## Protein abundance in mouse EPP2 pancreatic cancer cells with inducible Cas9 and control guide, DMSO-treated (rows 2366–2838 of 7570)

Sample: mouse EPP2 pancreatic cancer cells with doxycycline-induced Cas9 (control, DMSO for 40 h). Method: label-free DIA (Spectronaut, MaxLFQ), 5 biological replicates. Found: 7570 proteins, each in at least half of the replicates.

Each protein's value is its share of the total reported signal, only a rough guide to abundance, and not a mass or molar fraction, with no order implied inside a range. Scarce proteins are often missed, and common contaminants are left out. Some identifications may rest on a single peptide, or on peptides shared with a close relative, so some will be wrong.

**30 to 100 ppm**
- Aak1
- Abhd12
- Acbd6
- Acsf2
- Acta1
- Acy1
- Add1
- Afg3l1
- Akt1
- Alad
- Aldoc
- Alg2
- Anapc5
- Ankle2
- Anks1a
- Ap1s1
- Apmap
- Apobr
- Arid2
- Arl8a
- Armc1
- Aspscr1
- Atp6ap1
- Atp6ap2
- Atp6v1c1
- Atp6v1h
- Atxn7l3b
- Aurka
- Aven
- Bms1
- Bola1
- Bptf
- Brcc3
- Brd2
- Bub1b
- C1d
- Camk2g
- Cask
- Cbr1
- Cbx1
- Ccdc47
- Cdc40
- Cdk12
- Cdk6
- Cebpz
- Cers2
- Chaf1a
- Champ1
- Chd1
- Chd8
- Ciao1
- Ciapin1
- Cisd3
- Cmss1
- Cnpy3
- Coa3
- Coasy
- Commd2
- Cops7b
- Cops8
- Cox7c
- Crtap
- Cstf2
- Ctsd
- Dab2
- Dbt
- Dcaf1
- Dctn4
- Dcun1d1
- Ddx11
- Ddx31
- Ddx52
- Deptor
- Dhcr24
- Dhodh
- Dhx16
- Dhx30
- Dhx37
- Dmap1
- Dph6
- Dtd1
- Dusp9
- Dynlt1
- Ecsit
- Ect2
- Ehmt2
- Eif2d
- Elof1
- Elp5
- Emc1
- Emc8
- Ensa
- Epha2
- Eps15
- Eri1
- Ermp1
- Esf1
- Esyt1
- Exoc1
- Exoc3
- Eya3
- Ezh2
- Fam114a2
- Fam98a
- Fanci
- Fbxo22
- Fbxo6
- Fdft1
- Fignl1
- Fmr1
- Fosl1
- Ftl1
- Ftsj1
- Fundc2
- Galk2
- Galnt2
- Gga2
- Git1
- Gnl2
- Gnl3l
- Golim4
- Gpx1
- Gsk3a
- Gtf2e1
- Gtf3c3
- Gtf3c5
- Guk1
- Hagh
- Hectd4
- Hic2
- Hirip3
- Hpf1
- Hspb1
- Htatsf1
- Ifrd2
- Ints12
- IntS13
- Ints2
- Ints7
- Jak1
- Jun
- Kdm3a
- Kdm3b
- Kdm4c
- Klc4
- Klhl22
- Lactb2
- Larp4b
- Lclat1
- Lias
- Lims1
- Lnpep
- Lpcat1
- Lrch1
- Lrch3
- Lrrc58
- Ltn1
- Map2k6
- Map3k2
- Map3k5
- Mapk14
- Mapre2
- Mbd2
- Mdc1
- Meaf6
- Med1
- Mettl26
- Mex3a
- Mlh1
- Mlkl
- Mphosph8
- Mrpl15
- Mrpl20
- Mrpl22
- Mrpl23
- Mrpl24
- Mrpl46
- Mrpl53
- Mrps10
- Mrps15
- Mrps9
- Mt1
- Mtmr2
- Nacc1
- Ncapd3
- Ncstn
- Ndrg1
- Ndufa9
- Ndufaf7
- Ndufs7
- Nes
- Ngdn
- Nit1
- Nme7
- Nop14
- Nop9
- Nt5c3b
- Nt5dc3
- Nub1
- Nubp2
- Nudt3
- Nudt9
- Ogdhl
- Orc3
- Osbpl9
- Pam
- Patl1
- Pbrm1
- Pcid2
- Pcm1
- Pdcd2
- Pde6d
- Pdhx
- Pdlim4
- Peak1
- Pecr
- Pef1
- Pepd
- Pfkm
- Pgk2
- Phf23
- Pias4
- Pigs
- Pigu
- Pik3c3
- Plin3
- Plod1
- Pmvk
- Pold3
- Polr1e
- Ppan
- Ppil3
- Ppip5k2
- Ppm1b
- Ppp1r10
- Ppp2cb
- Ppp2r5e
- Ppp4r3a
- Ppp6c
- Ppp6r3
- Prkcd
- Prrc2b
- Prune1
- Psme4
- Ptbp3
- Ptcd2
- Ptpn1
- Ptpra
- Pum3
- Q6PIU9 (Uncharacterized protein FLJ45252 homolog)
- Qrich1
- Rai14
- Rasa1
- Rasa2
- Rbm27
- Rbpms2
- Rcor1
- Rdh13
- Rer1
- Riox2
- Ripk1
- Rnf40
- Rpp25l
- Rpp38
- Rps6ka4
- Rraga
- Rrp15
- Rrp36
- Rrp7a
- Rrp8
- Rsf1
- Sap18
- Scrn2
- Sdhc
- Sdhd
- Sec61g
- Sec62
- Sepsecs
- Setd1a
- Sfxn1
- Sfxn3
- Shcbp1
- Sin3a
- Skic2
- Slain2
- Slc4a1ap
- Slc7a6os
- Smarce1
- Smg8
- Smpd4
- Snap47
- Sp1
- Spart
- Spats2
- Spc24
- Spcs3
- Spout1
- Sptlc1
- Srbd1
- Srp19
- Stk4
- Stn1
- Ston1
- Strn3
- Stx5
- Stxbp1
- Suz12
- Syne2
- Szrd1
- Taok1
- Tars2
- Tax1bp3
- Tbc1d17
- Tcf25
- Thbs1
- Thoc3
- Thoc6
- Tigar
- Tkfc
- Tma16
- Tmem109
- Tmem11
- Tmem214
- Tmem65
- Tmem70
- Tnfaip2
- Tns3
- Toe1
- Tomm20
- Tox4
- Tp53bp1
- Tp53bp2
- Trmt112
- Trmt5
- Trmt6
- Tsfm
- Tti1
- Tubgcp2
- Tubgcp3
- Txndc17
- Uap1
- Uap1l1
- Ube2a
- Ube2c
- Ube2d1
- Ube2q2
- Ubxn4
- Ufl1
- Unc45a
- Upf2
- Usp8
- Utp15
- Utp25
- Virma
- Vps33a
- Wasl
- Wdr55
- Wdr70
- Wipf1
- Yipf3
- Ykt6
- Yy1
- Zmpste24
- Znf148
- Znf326
- Znf598
- Zng1
- Znhit6
- Zwint

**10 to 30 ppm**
- Adam10
- Afap1l2
- Ahdc1
- Akap1
- Apbb1ip
- Arhgap17
- Armc8
- Arrb2
- Ascc2
- Ascc3
- Babam1
- Cand2
- Casp6
- Ccdc137
- Ccnh
- Cdkn2aip
- Chrac1
- Chtf18
- Clasp2
- Cnot10
- Crbn
- Cttnbp2nl
- Ddr2
- Dhx38
- Dr1
- Erc1
- Fnta
- Foxk1
- Galnt1
- Gtf2e2
- Hexim1
- Hspa2
- Ifitm3
- Ints6
- Irf2bpl
- Keap1
- Kif15
- Kif20b
- Krr1
- LRWD1
- Lsm14b
- Maged2
- Malt1
- Map2k7
- Mark2
- Mindy1
- Mipep
- Mpdu1
- Mpst
- Mrpl39
- Naxd
- Ncdn
- Ndrg3
- Ndufb10
- Necap2
- Nelfe
- Nnt
- Noa1
- Noc4l
- Nol8
- Nr3c1
- Oxa1l
- Padi2
- Parp3
- Pax6
- Paxip1
- Pcyt1a
- Pdia5
- Pfn2
- Phf14
- Pik3r4
- Pold2
- Ppfia1
- Prc1
- Prkra
- Pygl
- Q8C5K5 (Uncharacterized protein CXorf38 homolog)
- Rabgap1l
- Ramac
- Rbm28
- Rbm5
- Rras
- Slc25a12
- Stk3
- Stx12
- Stxbp2
- Stxbp3
- Stxbp5
- Sun2
- Svil
- Tacc3
- Telo2
- Tmem165
- Tprkb
- Ube2e1
- Ubl5
- Utrn
- Vcpip1
- Vps25
- Washc1
- Wdr3
- Wdr81
- Wdr82
- Zmiz1